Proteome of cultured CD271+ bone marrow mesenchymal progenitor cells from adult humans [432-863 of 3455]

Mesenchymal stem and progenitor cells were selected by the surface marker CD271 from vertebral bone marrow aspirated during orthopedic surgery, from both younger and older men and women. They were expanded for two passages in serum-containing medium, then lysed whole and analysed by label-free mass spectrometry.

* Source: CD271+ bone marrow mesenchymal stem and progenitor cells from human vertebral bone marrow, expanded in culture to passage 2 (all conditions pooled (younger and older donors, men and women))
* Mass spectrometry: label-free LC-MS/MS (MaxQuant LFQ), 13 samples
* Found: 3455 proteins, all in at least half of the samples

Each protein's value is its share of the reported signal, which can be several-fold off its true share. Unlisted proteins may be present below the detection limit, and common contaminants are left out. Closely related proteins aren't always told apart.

* ANP32A (Acidic leucine-rich nuclear phosphoprotein 32 family member A) [350 ppm]
* SRM (Spermidine synthase) [350 ppm]
* TUFM (Elongation factor Tu, mitochondrial) [350 ppm]
* TUBA1C (Tubulin alpha-1C chain) [350 ppm]
* LCP1 (Plastin-2) [350 ppm]
* PHPT1 (14 kDa phosphohistidine phosphatase) [350 ppm]
* TMED10 (Transmembrane emp24 domain-containing protein 10) [350 ppm]
* DPYSL3 (Dihydropyrimidinase-related protein 3) [340 ppm]
* DDAH2 (Putative hydrolase DDAH2) [340 ppm]
* RPN1 (Dolichyl-diphosphooligosaccharide--protein glycosyltransferase subunit 1) [340 ppm]
* MSTO1 (Protein misato homolog 1) [340 ppm, found in 10 of 13]
* LMO7 (LIM domain only protein 7) [340 ppm]
* COPB1 (Coatomer subunit beta) [340 ppm]
* AP2B1 (AP-2 complex subunit beta) [340 ppm]
* PSMA5 (Proteasome subunit alpha type-5) [340 ppm]
* COPZ1 (Coatomer subunit zeta-1) [340 ppm]
* PSMD2 (26S proteasome non-ATPase regulatory subunit 2) [340 ppm]
* MYO1C (Unconventional myosin-Ic) [340 ppm]
* UBE2N/UBE2NL (Ubiquitin-conjugating enzyme E2 N) [330 ppm]
* PHB1 (Prohibitin 1) [330 ppm]
* PSMA7 (Proteasome subunit alpha type-7) [330 ppm]
* RPL35A (Large ribosomal subunit protein eL33) [330 ppm]
* PPP1R8 (Nuclear inhibitor of protein phosphatase 1) [330 ppm]
* SPTAN1 (Spectrin alpha chain, non-erythrocytic 1) [330 ppm]
* RPS23 (Small ribosomal subunit protein uS12) [330 ppm]
* PDLIM7 (PDZ and LIM domain protein 7) [330 ppm]
* GLRX (Glutaredoxin-1) [330 ppm]
* LONP1 (Lon protease homolog, mitochondrial) [330 ppm]
* RSU1 (Ras suppressor protein 1) [330 ppm]
* PPA1 (Inorganic pyrophosphatase) [330 ppm]
* STAT1 (Signal transducer and activator of transcription 1-alpha/beta) [330 ppm]
* ILF2 (Interleukin enhancer-binding factor 2) [330 ppm]
* SUB1 (Activated RNA polymerase II transcriptional coactivator p15) [330 ppm]
* ENAH (Protein enabled homolog) [330 ppm]
* THBS1 (Thrombospondin-1) [330 ppm]
* APRT (Adenine phosphoribosyltransferase) [320 ppm]
* PFKP (ATP-dependent 6-phosphofructokinase, platelet type) [320 ppm]
* MTHFD1 (C-1-tetrahydrofolate synthase, cytoplasmic) [320 ppm]
* SFXN1 (Sideroflexin-1) [320 ppm]
* GPNMB (Transmembrane glycoprotein NMB) [320 ppm]
* NEDD8 (Ubiquitin-like protein NEDD8) [320 ppm]
* FHOD1 (FH1/FH2 domain-containing protein 1) [320 ppm]
* SH3GL1 (Endophilin-A2) [320 ppm]
* SNRPD3 (Small nuclear ribonucleoprotein Sm D3) [320 ppm]
* SARS1 (Serine--tRNA ligase, cytoplasmic) [320 ppm]
* OTUD7B (OTU domain-containing protein 7B) [320 ppm, found in 9 of 13]
* SRSF7 (Serine/arginine-rich splicing factor 7) [310 ppm]
* MAP1B (Microtubule-associated protein 1B) [310 ppm]
* VARS1 (Valine--tRNA ligase) [310 ppm]
* GNB1 (Guanine nucleotide-binding protein G(I)/G(S)/G(T) subunit beta-1) [310 ppm]
* PRRC2C (Protein PRRC2C) [310 ppm]
* ILF3 (Interleukin enhancer-binding factor 3) [310 ppm]
* UGP2 (UTP--glucose-1-phosphate uridylyltransferase) [310 ppm]
* UBE2L3/UBE2L5 (Ubiquitin-conjugating enzyme E2 L3) [310 ppm]
* FH (Fumarate hydratase, mitochondrial) [310 ppm]
* COL12A1 (Collagen alpha-1(XII) chain) [310 ppm]
* PAICS (Bifunctional phosphoribosylaminoimidazole carboxylase/phosphoribosylaminoimidazole succinocarboxamide synthetase) [310 ppm]
* CAMK2D (Calcium/calmodulin-dependent protein kinase type II subunit delta) [310 ppm]
* HSPA4 (Heat shock 70 kDa protein 4) [310 ppm]
* RPL38 (Large ribosomal subunit protein eL38) [310 ppm]
* PSMD3 (26S proteasome non-ATPase regulatory subunit 3) [310 ppm]
* PHB2 (Prohibitin-2) [310 ppm]
* PSMD7 (26S proteasome non-ATPase regulatory subunit 7) [300 ppm]
* COPG1 (Coatomer subunit gamma-1) [300 ppm]
* AKR1A1 (Aldo-keto reductase family 1 member A1) [300 ppm]
* ITGB1 (Integrin beta-1) [300 ppm]
* ACTR1A (Alpha-centractin) [300 ppm]
* RARS1 (Arginine--tRNA ligase, cytoplasmic) [300 ppm]
* RBMX (RNA-binding motif protein, X chromosome) [300 ppm]
* SEPTIN9 (Septin-9) [300 ppm]
* PSMC4 (26S proteasome regulatory subunit 6B) [300 ppm]
* CD63 (CD63 antigen) [300 ppm, found in 12 of 13]
* IFITM3 (Interferon-induced transmembrane protein 3) [300 ppm]
* SURF4 (Surfeit locus protein 4) [300 ppm]
* AK1 (Adenylate kinase isoenzyme 1) [300 ppm]
* PSMB1 (Proteasome subunit beta type-1) [300 ppm]
* PSMA2 (Proteasome subunit alpha type-2) [300 ppm]
* RPS27L (Ribosomal protein eS27-like) [300 ppm]
* GNG12 (Guanine nucleotide-binding protein G(I)/G(S)/G(O) subunit gamma-12) [300 ppm]
* CBR1 (Carbonyl reductase [NADPH] 1) [300 ppm]
* ATP5F1D (ATP synthase F(1) complex subunit delta, mitochondrial) [300 ppm]
* IDH1 (Isocitrate dehydrogenase [NADP] cytoplasmic) [290 ppm]
* PSMB4 (Proteasome subunit beta type-4) [290 ppm]
* LRRC59 (Leucine-rich repeat-containing protein 59) [290 ppm]
* NUTF2 (Nuclear transport factor 2) [290 ppm]
* P4HA1 (Prolyl 4-hydroxylase subunit alpha-1) [290 ppm]
* PICALM (Phosphatidylinositol-binding clathrin assembly protein) [290 ppm]
* CDC42 (Cell division control protein 42 homolog) [290 ppm]
* HNRNPR (Heterogeneous nuclear ribonucleoprotein R) [290 ppm]
* BANF1 (Barrier-to-autointegration factor) [290 ppm]
* CTNNA1 (Catenin alpha-1) [290 ppm]
* PSMB7 (Proteasome subunit beta type-7) [290 ppm]
* GSPT1 (Eukaryotic peptide chain release factor GTP-binding subunit ERF3A) [290 ppm]
* RAB7A (Ras-related protein Rab-7a) [290 ppm]
* MPZL1 (Myelin protein zero-like protein 1) [290 ppm, found in 10 of 13]
* SLC3A2 (Amino acid transporter heavy chain SLC3A2) [290 ppm]
* OLA1 (Obg-like ATPase 1) [290 ppm]
* NIBAN2 (Protein Niban 2) [290 ppm]
* PSMD1 (26S proteasome non-ATPase regulatory subunit 1) [280 ppm]
* DCTN2 (Dynactin subunit 2) [280 ppm]
* AP1B1 (AP-1 complex subunit beta-1) [280 ppm]
* IMPDH1 (Inosine-5'-monophosphate dehydrogenase 1) [280 ppm, found in 12 of 13]
* CS (Citrate synthase, mitochondrial) [280 ppm]
* UAP1 (UDP-N-acetylhexosamine pyrophosphorylase) [280 ppm]
* FUS (RNA-binding protein FUS) [280 ppm]
* SEC22B (Vesicle-trafficking protein SEC22b) [280 ppm]
* DLD (Dihydrolipoyl dehydrogenase, mitochondrial) [280 ppm]
* SRP14 (Signal recognition particle 14 kDa protein) [280 ppm]
* H1-4 (Histone H1.4) [280 ppm]
* HADHA (Trifunctional enzyme subunit alpha, mitochondrial) [280 ppm]
* DDX3X (ATP-dependent RNA helicase DDX3X) [280 ppm]
* SRSF2 (Serine/arginine-rich splicing factor 2) [280 ppm]
* RAC1/RAC3 (Ras-related C3 botulinum toxin substrate 1) [280 ppm]
* CYCS (Cytochrome c) [280 ppm]
* GNAI2 (Guanine nucleotide-binding protein G(i) subunit alpha-2) [280 ppm]
* PGRMC1 (Membrane-associated progesterone receptor component 1) [270 ppm]
* RPL35 (Large ribosomal subunit protein uL29) [270 ppm]
* SSB (Lupus La protein) [270 ppm]
* RSL1D1 (Ribosomal L1 domain-containing protein 1) [270 ppm]
* PCMT1 (Protein-L-isoaspartate(D-aspartate) O-methyltransferase) [270 ppm]
* MCFD2 (Multiple coagulation factor deficiency protein 2) [270 ppm]
* SPTBN1 (Spectrin beta chain, non-erythrocytic 1) [270 ppm]
* NT5E (5'-nucleotidase) [270 ppm]
* KCTD12 (BTB/POZ domain-containing protein KCTD12) [270 ppm]
* PAFAH1B2 (Platelet-activating factor acetylhydrolase IB subunit alpha2) [270 ppm]
* NQO1 (NAD(P)H dehydrogenase [quinone] 1) [270 ppm]
* PLOD1 (Procollagen-lysine,2-oxoglutarate 5-dioxygenase 1) [270 ppm]
* PAPSS2 (Bifunctional 3'-phosphoadenosine 5'-phosphosulfate synthase 2) [270 ppm]
* PA2G4 (Proliferation-associated protein 2G4) [270 ppm]
* CD81 (CD81 antigen) [270 ppm, found in 12 of 13]
* COX6B1 (Cytochrome c oxidase subunit 6B1) [270 ppm]
* UGGT1 (UDP-glucose:glycoprotein glucosyltransferase 1) [270 ppm]
* UFM1 (Ubiquitin-fold modifier 1) [270 ppm]
* DHX9 (ATP-dependent RNA helicase A) [270 ppm]
* KHDRBS1 (KH domain-containing, RNA-binding, signal transduction-associated protein 1) [260 ppm]
* G3BP1 (Ras GTPase-activating protein-binding protein 1) [260 ppm]
* S100A13 (Protein S100-A13) [260 ppm]
* ANXA11 (Annexin A11) [260 ppm]
* SHMT2 (Serine hydroxymethyltransferase, mitochondrial) [260 ppm]
* JAK1 (Tyrosine-protein kinase JAK1) [260 ppm, found in 12 of 13]
* PCNA (Proliferating cell nuclear antigen) [260 ppm]
* PSME2 (Proteasome activator complex subunit 2) [260 ppm]
* RAC2 (Ras-related C3 botulinum toxin substrate 2) [260 ppm]
* CDC37 (Hsp90 co-chaperone Cdc37) [260 ppm]
* PYGB (Glycogen phosphorylase, brain form) [260 ppm]
* DDX1 (ATP-dependent RNA helicase DDX1) [260 ppm]
* TRIM28 (Transcription intermediary factor 1-beta) [260 ppm]
* PRDX3 (Thioredoxin-dependent peroxide reductase, mitochondrial) [260 ppm]
* USP5 (Ubiquitin carboxyl-terminal hydrolase 5) [260 ppm]
* ARCN1 (Coatomer subunit delta) [250 ppm]
* PRDX4 (Peroxiredoxin-4) [250 ppm]
* BZW1 (eIF5-mimic protein 2) [250 ppm]
* KPNA3 (Importin subunit alpha-4) [250 ppm]
* HDGF (Hepatoma-derived growth factor) [250 ppm]
* MAPRE1 (Microtubule-associated protein RP/EB family member 1) [250 ppm]
* U2AF2 (Splicing factor U2AF 65 kDa subunit) [250 ppm]
* SNRPB/SNRPN (Small nuclear ribonucleoprotein-associated proteins B and B') [250 ppm]
* CBX3 (Chromobox protein homolog 3) [250 ppm]
* ST13/ST13P5 (Hsc70-interacting protein) [250 ppm]
* PSMC2 (26S proteasome regulatory subunit 7) [250 ppm]
* YARS1 (Tyrosine--tRNA ligase, cytoplasmic) [250 ppm]
* EIF4A2 (Eukaryotic initiation factor 4A-II) [250 ppm]
* APEX1 (DNA repair nuclease/redox regulator APEX1) [250 ppm]
* MAPK1 (Mitogen-activated protein kinase 1) [250 ppm]
* PNP (Purine nucleoside phosphorylase) [250 ppm]
* MARS1 (Methionine--tRNA ligase, cytoplasmic) [250 ppm]
* SGTA (Small glutamine-rich tetratricopeptide repeat-containing protein alpha) [250 ppm]
* QARS1 (Glutamine--tRNA ligase) [250 ppm]
* TSPO (Translocator protein) [250 ppm]
* UBE2V2 (Ubiquitin-conjugating enzyme E2 variant 2) [240 ppm]
* GCN1 (Stalled ribosome sensor GCN1) [240 ppm]
* C1QBP (Complement component 1 Q subcomponent-binding protein, mitochondrial) [240 ppm]
* PRMT1 (Protein arginine N-methyltransferase 1) [240 ppm]
* ATP5F1C (ATP synthase F(1) complex subunit gamma, mitochondrial) [240 ppm]
* DDX46 (Probable ATP-dependent RNA helicase DDX46) [240 ppm]
* LMNB1 (Lamin-B1) [240 ppm]
* ALDH7A1 (Alpha-aminoadipic semialdehyde dehydrogenase) [240 ppm]
* TGM2 (Protein-glutamine gamma-glutamyltransferase 2) [240 ppm]
* SRP9 (Signal recognition particle 9 kDa protein) [240 ppm]
* EIF2S1 (Eukaryotic translation initiation factor 2 subunit 1) [240 ppm]
* LMAN1 (Protein ERGIC-53) [240 ppm]
* AHCY (Adenosylhomocysteinase) [240 ppm]
* SEC61G (Protein transport protein Sec61 subunit gamma) [240 ppm]
* PSMD13 (26S proteasome non-ATPase regulatory subunit 13) [240 ppm]
* COPE (Coatomer subunit epsilon) [240 ppm]
* PSMB2 (Proteasome subunit beta type-2) [240 ppm]
* RPL22L1 (Ribosomal protein eL22-like) [240 ppm, found in 12 of 13]
* PSMA3 (Proteasome subunit alpha type-3) [240 ppm]
* RAB5C (Ras-related protein Rab-5C) [240 ppm]
* EIF3A (Eukaryotic translation initiation factor 3 subunit A) [240 ppm]
* SEC24D (Protein transport protein Sec24D) [240 ppm]
* COL5A1 (Collagen alpha-1(V) chain) [240 ppm]
* CUL1 (Cullin-1) [230 ppm, found in 12 of 13]
* XPO1 (Exportin-1) [230 ppm]
* ANXA4 (Annexin A4) [230 ppm]
* PDCD6IP (Programmed cell death 6-interacting protein) [230 ppm]
* ERP44 (Endoplasmic reticulum resident protein 44) [230 ppm]
* FKBP9 (Peptidyl-prolyl cis-trans isomerase FKBP9) [230 ppm]
* ELOC (Elongin-C) [230 ppm]
* BCAT1 (Branched-chain-amino-acid aminotransferase, cytosolic) [230 ppm]
* CAPZA2 (F-actin-capping protein subunit alpha-2) [230 ppm]
* NME1 (Nucleoside diphosphate kinase A) [230 ppm]
* PPP2CB (Serine/threonine-protein phosphatase 2A catalytic subunit beta isoform) [230 ppm]
* PDLIM1 (PDZ and LIM domain protein 1) [230 ppm]
* PGM3 (Phosphoacetylglucosamine mutase) [230 ppm]
* FKBP3 (Peptidyl-prolyl cis-trans isomerase FKBP3) [230 ppm]
* RAB11B (Ras-related protein Rab-11B) [230 ppm]
* EIF3F (Eukaryotic translation initiation factor 3 subunit F) [230 ppm]
* KARS1 (Lysine--tRNA ligase) [230 ppm]
* AP2A1 (AP-2 complex subunit alpha-1) [230 ppm]
* DDT/DDTL (D-dopachrome decarboxylase) [230 ppm]
* HNRNPH3 (Heterogeneous nuclear ribonucleoprotein H3) [230 ppm]
* SDCBP (Syntenin-1) [220 ppm]
* PPP1R14B (Protein phosphatase 1 regulatory subunit 14B) [220 ppm]
* TMED9 (Transmembrane emp24 domain-containing protein 9) [220 ppm]
* RNPEP (Aminopeptidase B) [220 ppm]
* DDAH1 (N(G),N(G)-dimethylarginine dimethylaminohydrolase 1) [220 ppm]
* IDH3A (Isocitrate dehydrogenase [NAD] subunit alpha, mitochondrial) [220 ppm]
* KPNA6 (Importin subunit alpha-7) [220 ppm]
* CRTAP (Cartilage-associated protein) [220 ppm]
* UBE2D3/UBE2D2 (Ubiquitin-conjugating enzyme E2 D3) [220 ppm]
* FDPS (Farnesyl pyrophosphate synthase) [220 ppm]
* EIF4G1 (Eukaryotic translation initiation factor 4 gamma 1) [220 ppm]
* LAMP2 (Lysosome-associated membrane glycoprotein 2) [220 ppm]
* PGM2 (Phosphopentomutase) [220 ppm]
* HUWE1 (E3 ubiquitin-protein ligase HUWE1) [210 ppm]
* DCTD (Deoxycytidylate deaminase) [210 ppm]
* DPM1 (Dolichol-phosphate mannosyltransferase subunit 1) [210 ppm]
* TARS1 (Threonine--tRNA ligase 1, cytoplasmic) [210 ppm]
* TMED2 (Transmembrane emp24 domain-containing protein 2) [210 ppm]
* GSK3A (Glycogen synthase kinase-3 alpha) [210 ppm]
* DBN1 (Drebrin) [210 ppm]
* TWF2 (Twinfilin-2) [210 ppm]
* RTRAF (RNA transcription, translation and transport factor protein) [210 ppm]
* PFN2 (Profilin-2) [210 ppm]
* PSMD6 (26S proteasome non-ATPase regulatory subunit 6) [210 ppm]
* EHD1 (EH domain-containing protein 1) [210 ppm]
* GBE1 (1,4-alpha-glucan-branching enzyme) [210 ppm]
* LARS1 (Leucine--tRNA ligase, cytoplasmic) [210 ppm]
* NAGK (N-acetyl-D-glucosamine kinase) [210 ppm]
* TXNDC17 (Thioredoxin domain-containing protein 17) [210 ppm]
* JPT1 (Jupiter microtubule associated homolog 1) [210 ppm]
* PDAP1 (28 kDa heat- and acid-stable phosphoprotein) [210 ppm]
* FKBP2 (Peptidyl-prolyl cis-trans isomerase FKBP2) [210 ppm]
* PTER (N-acetyltaurine hydrolase) [210 ppm, found in 10 of 13]
* STRAP (Serine-threonine kinase receptor-associated protein) [210 ppm]
* HNRNPA0 (Heterogeneous nuclear ribonucleoprotein A0) [210 ppm]
* BTF3 (Transcription factor BTF3) [210 ppm]
* RAB2A (Ras-related protein Rab-2A) [210 ppm]
* SSR4 (Translocon-associated protein subunit delta) [210 ppm]
* NAP1L4 (Nucleosome assembly protein 1-like 4) [210 ppm]
* PARVA (Alpha-parvin) [210 ppm]
* NUDC (Nuclear migration protein nudC) [210 ppm]
* ANP32B (Acidic leucine-rich nuclear phosphoprotein 32 family member B) [210 ppm]
* MT-CO2 (Cytochrome c oxidase subunit 2) [210 ppm]
* HSD17B4 (Peroxisomal multifunctional enzyme type 2) [210 ppm]
* HK1 (Hexokinase-1) [210 ppm]
* IMMT (MICOS complex subunit MIC60) [210 ppm]
* ACAT2 (Acetyl-CoA acetyltransferase, cytosolic) [210 ppm]
* ITGA5 (Integrin alpha-5) [210 ppm]
* TOMM20 (Mitochondrial import receptor subunit TOM20 homolog) [210 ppm]
* CTTN (Src substrate cortactin) [210 ppm]
* VASN (Vasorin) [210 ppm]
* POFUT1 (GDP-fucose protein O-fucosyltransferase 1) [200 ppm]
* DBNL (Drebrin-like protein) [200 ppm]
* ATIC (Bifunctional purine biosynthesis protein ATIC) [200 ppm]
* ALCAM (CD166 antigen) [200 ppm]
* PPP1CA (Serine/threonine-protein phosphatase PP1-alpha catalytic subunit) [200 ppm]
* SKP1 (S-phase kinase-associated protein 1) [200 ppm]
* PSMD11 (26S proteasome non-ATPase regulatory subunit 11) [200 ppm]
* MYADM (Myeloid-associated differentiation marker) [200 ppm, found in 12 of 13]
* PDXK (Pyridoxal kinase) [200 ppm]
* PSMC3 (26S proteasome regulatory subunit 6A) [200 ppm]
* GLRX3 (Glutaredoxin-3) [200 ppm]
* NPEPPS (Puromycin-sensitive aminopeptidase) [200 ppm]
* SAE1 (SUMO-activating enzyme subunit 1) [200 ppm]
* CORO1B (Coronin-1B) [200 ppm]
* SNRNP200 (U5 small nuclear ribonucleoprotein 200 kDa helicase) [200 ppm]
* EIF3C/EIF3CL (Eukaryotic translation initiation factor 3 subunit C) [200 ppm]
* GNPNAT1 (Glucosamine 6-phosphate N-acetyltransferase) [200 ppm]
* TAX1BP3 (Tax1-binding protein 3) [200 ppm]
* PSMD14 (26S proteasome non-ATPase regulatory subunit 14) [200 ppm]
* FAM114A1 (Protein NOXP20) [200 ppm]
* PSMC5 (26S proteasome regulatory subunit 8) [200 ppm]
* RAD23B (UV excision repair protein RAD23 homolog B) [200 ppm]
* SNRPG/SNRPGP15 (Small nuclear ribonucleoprotein G) [200 ppm]
* TMEM263 (Transmembrane protein 263) [200 ppm]
* INF2 (Inverted formin-2) [200 ppm]
* LAP3 (Cytosol aminopeptidase) [200 ppm]
* RPL34 (Large ribosomal subunit protein eL34) [200 ppm]
* MYO1B (Unconventional myosin-Ib) [190 ppm]
* SRSF1 (Serine/arginine-rich splicing factor 1) [190 ppm]
* ADK (Adenosine kinase) [190 ppm]
* LAMC1 (Laminin subunit gamma-1) [190 ppm]
* ATP5PB (ATP synthase peripheral stalk subunit b, mitochondrial) [190 ppm]
* SNU13 (NHP2-like protein 1) [190 ppm]
* CIRBP (Cold-inducible RNA-binding protein) [190 ppm]
* PEPD (Xaa-Pro dipeptidase) [190 ppm]
* RUVBL1 (RuvB-like 1) [190 ppm]
* S100A16 (Protein S100-A16) [190 ppm]
* CNDP2 (Cytosolic non-specific dipeptidase) [190 ppm]
* PFAS (Phosphoribosylformylglycinamidine synthase) [190 ppm]
* PSMB5 (Proteasome subunit beta type-5) [190 ppm]
* RBBP7 (Histone-binding protein RBBP7) [190 ppm]
* CPNE1 (Copine-1) [190 ppm]
* U2AF1 (Splicing factor U2AF 35 kDa subunit) [190 ppm]
* RBBP4 (Histone-binding protein RBBP4) [190 ppm]
* PSMC1 (26S proteasome regulatory subunit 4) [190 ppm]
* LRRC47 (Leucine-rich repeat-containing protein 47) [190 ppm]
* PTPA (Serine/threonine-protein phosphatase 2A activator) [190 ppm]
* PRKAR1A (cAMP-dependent protein kinase type I-alpha regulatory subunit) [190 ppm]
* GLUD1/GLUD2 (Glutamate dehydrogenase 1, mitochondrial) [190 ppm]
* MANF (Mesencephalic astrocyte-derived neurotrophic factor) [190 ppm]
* ANXA7 (Annexin A7) [190 ppm]
* RAB14 (Ras-related protein Rab-14) [180 ppm]
* ATP5PO (ATP synthase peripheral stalk subunit OSCP, mitochondrial) [180 ppm]
* PSMB3 (Proteasome subunit beta type-3) [180 ppm]
* PRKDC (DNA-dependent protein kinase catalytic subunit) [180 ppm]
* BCLAF1 (Bcl-2-associated transcription factor 1) [180 ppm]
* TSPYL1 (Testis-specific Y-encoded-like protein 1) [180 ppm, found in 9 of 13]
* ILK (Scaffold protein ILK) [180 ppm]
* SNRPA (U1 small nuclear ribonucleoprotein A) [180 ppm]
* KHSRP (Far upstream element-binding protein 2) [180 ppm]
* PSME1 (Proteasome activator complex subunit 1) [180 ppm]
* PRPF19 (Pre-mRNA-processing factor 19) [180 ppm]
* ATP5MF (ATP synthase F(0) complex subunit f, mitochondrial) [180 ppm]
* HARS1 (Histidine--tRNA ligase, cytoplasmic) [180 ppm]
* DNAJA2 (DnaJ homolog subfamily A member 2) [180 ppm]
* PSMD8 (26S proteasome non-ATPase regulatory subunit 8) [180 ppm]
* CNPY2 (Protein canopy homolog 2) [180 ppm]
* STOM (Stomatin) [180 ppm]
* CDV3 (Protein CDV3 homolog) [180 ppm]
* RTCB (RNA-splicing ligase RtcB homolog) [180 ppm]
* NUDT21 (Cleavage and polyadenylation specificity factor subunit 5) [180 ppm]
* TM9SF2 (Transmembrane 9 superfamily member 2) [180 ppm]
* MAP1LC3B/MAP1LC3B2 (Microtubule-associated protein 1 light chain 3 beta) [180 ppm]
* GSR (Glutathione reductase, mitochondrial) [180 ppm]
* VPS29 (Vacuolar protein sorting-associated protein 29) [180 ppm]
* DYNC1I2 (Cytoplasmic dynein 1 intermediate chain 2) [180 ppm]
* RUVBL2 (RuvB-like 2) [180 ppm]
* PKN2 (Serine/threonine-protein kinase N2) [180 ppm]
* RALY (RNA-binding protein Raly) [180 ppm]
* ALDH9A1 (4-trimethylaminobutyraldehyde dehydrogenase) [180 ppm]
* CACYBP (Calcyclin-binding protein) [180 ppm]
* EFTUD2 (116 kDa U5 small nuclear ribonucleoprotein component) [180 ppm]
* HNRNPUL2 (Heterogeneous nuclear ribonucleoprotein U-like protein 2) [180 ppm]
* GDI1 (Rab GDP dissociation inhibitor alpha) [180 ppm]
* EIF4A3 (Eukaryotic initiation factor 4A-III) [180 ppm]
* AKR1C1 (Aldo-keto reductase family 1 member C1) [170 ppm]
* NANS (N-acetylneuraminate-9-phosphate synthase) [170 ppm]
* CAPRIN1 (Caprin-1) [170 ppm]
* DSP (Desmoplakin) [170 ppm]
* EIF2S2 (Eukaryotic translation initiation factor 2 subunit 2) [170 ppm]
* DRAP1 (Dr1-associated corepressor) [170 ppm, found in 12 of 13]
* CAVIN3 (Caveolae-associated protein 3) [170 ppm]
* CAPG (Macrophage-capping protein) [170 ppm]
* ATL3 (Atlastin-3) [170 ppm]
* LRP1 (Prolow-density lipoprotein receptor-related protein 1) [170 ppm]
* PSMC6 (26S proteasome regulatory subunit 10B) [170 ppm]
* PAFAH1B1 (Platelet-activating factor acetylhydrolase IB subunit beta) [170 ppm]
* GYS1 (Glycogen [starch] synthase, muscle) [170 ppm]
* RPL37A (Large ribosomal subunit protein eL43) [170 ppm]
* ATP1A1 (Sodium/potassium-transporting ATPase subunit alpha-1) [170 ppm]
* LIMS1 (LIM and senescent cell antigen-like-containing domain protein 1) [170 ppm]
* TARDBP (TAR DNA-binding protein 43) [170 ppm]
* EIF5 (Eukaryotic translation initiation factor 5) [170 ppm]
* PSMD4 (26S proteasome non-ATPase regulatory subunit 4) [170 ppm]
* FUBP1 (Far upstream element-binding protein 1) [170 ppm]
* GFPT1 (Glutamine--fructose-6-phosphate aminotransferase [isomerizing] 1) [170 ppm]
* EIF3B (Eukaryotic translation initiation factor 3 subunit B) [170 ppm]
* DYNLRB1 (Dynein light chain roadblock-type 1) [170 ppm]
* KIF5B (Kinesin-1 heavy chain) [170 ppm]
* CMPK1 (UMP-CMP kinase) [170 ppm]
* IPO7 (Importin-7) [170 ppm]
* VPS35 (Vacuolar protein sorting-associated protein 35) [170 ppm]
* PDGFRB (Platelet-derived growth factor receptor beta) [170 ppm]
* HSPH1 (Heat shock protein 105 kDa) [170 ppm]
* SRSF10 (Serine/arginine-rich splicing factor 10) [170 ppm]
* SLC25A12 (Electrogenic aspartate/glutamate antiporter SLC25A12, mitochondrial) [170 ppm, found in 12 of 13]
* DNAJA1 (DnaJ homolog subfamily A member 1) [170 ppm]
* ASNS (Asparagine synthetase [glutamine-hydrolyzing]) [170 ppm]
* ECHS1 (Enoyl-CoA hydratase, mitochondrial) [170 ppm]
* GJA1 (Gap junction alpha-1 protein) [170 ppm]
* SRP72 (Signal recognition particle subunit SRP72) [160 ppm]
* ERO1A (ERO1-like protein alpha) [160 ppm]
* GART (Trifunctional purine biosynthetic protein adenosine-3) [160 ppm]
* RCN2 (Reticulocalbin-2) [160 ppm]
* ARPC1A (Actin-related protein 2/3 complex subunit 1A) [160 ppm]
* MGST1 (Microsomal glutathione S-transferase 1) [160 ppm, found in 11 of 13]
* ACOX3 (Peroxisomal acyl-coenzyme A oxidase 3) [160 ppm, found in 12 of 13]
* BUB3 (Mitotic checkpoint protein BUB3) [160 ppm]
* MCM5 (DNA replication licensing factor MCM5) [160 ppm]
* OTUB1 (Ubiquitin thioesterase OTUB1) [160 ppm]
* PFDN5 (Prefoldin subunit 5) [160 ppm]
* ATP6V1G1 (V-type proton ATPase subunit G 1) [160 ppm]
* TXNL1 (Thioredoxin-like protein 1) [160 ppm]
* CAST (Calpastatin) [160 ppm]
* CTPS1 (CTP synthase 1) [160 ppm]
* COLGALT1 (Procollagen galactosyltransferase 1) [160 ppm]
* DECR1 (2,4-dienoyl-CoA reductase [(3E)-enoyl-CoA-producing], mitochondrial) [160 ppm]
* MMP14 (Matrix metalloproteinase-14) [160 ppm]
* GRHPR (Glyoxylate reductase/hydroxypyruvate reductase) [160 ppm]
* ATP5PD (ATP synthase peripheral stalk subunit d, mitochondrial) [160 ppm]
* NPC2 (NPC intracellular cholesterol transporter 2) [160 ppm]
* UBA2 (SUMO-activating enzyme subunit 2) [160 ppm]
* TSN (Translin) [160 ppm]
* TRA2B (Transformer-2 protein homolog beta) [160 ppm]
* SLFN5 (Schlafen family member 5) [160 ppm]
* ATP6V1B2 (V-type proton ATPase subunit B, brain isoform) [160 ppm]
* SF3B3 (Splicing factor 3B subunit 3) [160 ppm]
* AP2M1 (AP-2 complex subunit mu) [160 ppm]
* EIF3E (Eukaryotic translation initiation factor 3 subunit E) [160 ppm]
* GMPS (GMP synthase [glutamine-hydrolyzing]) [160 ppm]
* LMCD1 (LIM and cysteine-rich domains protein 1) [160 ppm]
* EIF3I (Eukaryotic translation initiation factor 3 subunit I) [160 ppm]
* EIF3M (Eukaryotic translation initiation factor 3 subunit M) [160 ppm]
* CARS1 (Cysteine--tRNA ligase, cytoplasmic) [160 ppm]
* UBE2I (SUMO-conjugating enzyme UBC9) [150 ppm]
* DNAJB11 (DnaJ homolog subfamily B member 11) [150 ppm]
* TGFB1I1 (Transforming growth factor beta-1-induced transcript 1 protein) [150 ppm]
* AKAP12 (A-kinase anchor protein 12) [150 ppm]
* CD99 (CD99 antigen) [150 ppm]
* DARS1 (Aspartate--tRNA ligase, cytoplasmic) [150 ppm]
* MYO5A (Unconventional myosin-Va) [150 ppm]
* BAG2 (BAG family molecular chaperone regulator 2) [150 ppm]
* NAMPT (Nicotinamide phosphoribosyltransferase) [150 ppm]
* ASPH (Aspartyl/asparaginyl beta-hydroxylase) [150 ppm]
* DDX17 (Probable ATP-dependent RNA helicase DDX17) [150 ppm]
* HNRNPUL1 (Heterogeneous nuclear ribonucleoprotein U-like protein 1) [150 ppm]
* ME1 (NADP-dependent malic enzyme) [150 ppm]
* ACAT1 (Acetyl-CoA acetyltransferase, mitochondrial) [150 ppm]
* EIF3D (Eukaryotic translation initiation factor 3 subunit D) [150 ppm]